## Asp-Gly-Asp

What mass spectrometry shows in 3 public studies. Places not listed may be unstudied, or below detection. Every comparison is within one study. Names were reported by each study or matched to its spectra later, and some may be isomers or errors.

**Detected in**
- intestinal lumen (Homo sapiens): 1 study
- urine (Homo sapiens): 1 study
- cecal contents (Mus musculus): 1 study
- cecal contents (Mus musculus with Eggerthella lenta): 1 study
- large intestine contents (Mus musculus): 1 study
- large intestine contents (Mus musculus with Eggerthella lenta): 1 study
- small intestine contents (Mus musculus): 1 study
- small intestine contents (Mus musculus with Eggerthella lenta): 1 study